## Danio rerio dnm1l – Dynamin-1-like protein

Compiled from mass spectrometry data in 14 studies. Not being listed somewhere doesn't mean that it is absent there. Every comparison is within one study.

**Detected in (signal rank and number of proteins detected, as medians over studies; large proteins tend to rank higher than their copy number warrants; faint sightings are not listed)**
sperm; no. 200 of 4700 (1 study)
brain; no. 110 of 800 (1 study)
ventricle; no. 380 of 5000 (1 study)
atrium; no. 490 of 5300 (1 study)
embryo; no. 430 of 3800 (3 studies, 380 to 1900)
PAC2 cells; no. 650 of 6400 (1 study)
retina; no. 350 of 1300 (1 study)
heart; no. 430 of 1200 (1 study)
testis; no. 480 of 1100 (1 study)
gastrointestinal tract; no. 810 of 1700 (1 study)
eye; no. 1100 of 2700 (1 study)
liver; no. 1600 of 5200 (1 study)
larval trunk; no. 1800 of 5700 (1 study)